Saccharomyces cerevisiae IMP2' (Sugar utilization regulatory protein IMP2)

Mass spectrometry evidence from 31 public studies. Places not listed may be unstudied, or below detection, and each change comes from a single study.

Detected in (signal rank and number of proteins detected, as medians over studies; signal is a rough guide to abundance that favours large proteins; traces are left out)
- meiotic cells  rank 1300 of 2600 (1 study)
- colonies  rank 1600 of 2500 (1 study)
- cultured cells  rank 2000 of 3800 (26 studies, middle half 1800 to 2500)

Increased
- chromatin fraction of alpha-factor G1-arrested Saccharomyces cerevisiae cells | Zeocin vs untreated, in wild-type cells | 1.3-fold (n=3)

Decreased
- Saccharomyces cerevisiae cells | 2 h recovery vs YPE growth, wild type | 2-fold (n=3)
- whole cells of Saccharomyces cerevisiae strain BY4741 | oleate vs glucose as carbon source | 1.6-fold (n=4)

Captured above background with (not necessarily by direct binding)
- anti-EWSR1 immunoprecipitates from Saccharomyces cerevisiae cells | EWS::FLI1-expressing cells vs empty plasmid cells, anti-EWSR1 pull-down | 2.8-fold (n=3)

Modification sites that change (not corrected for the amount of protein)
- S32 phosphorylation (P32351): Saccharomyces cerevisiae cells grown in synthetic dextrose complete medium | rapamycin for 1 h vs untreated, in npr1 deletion cells | 1.9-fold higher (n=3)
- S4 phosphorylation (P32351): Saccharomyces cerevisiae cells grown in synthetic dextrose complete medium | rapamycin for 1 h vs untreated, in npr1 deletion cells | 2.5-fold higher (n=3)
- S4 phosphorylation (P32351): Saccharomyces cerevisiae wild-type cells grown in synthetic dextrose complete medium | nitrogen starvation vs exponential growth, wild type | 1.7-fold higher (n=6)
- T24 phosphorylation (P32351): Saccharomyces cerevisiae cells grown in synthetic dextrose complete medium | rapamycin for 1 h vs untreated, in npr1 deletion cells | 1.8-fold higher (n=3)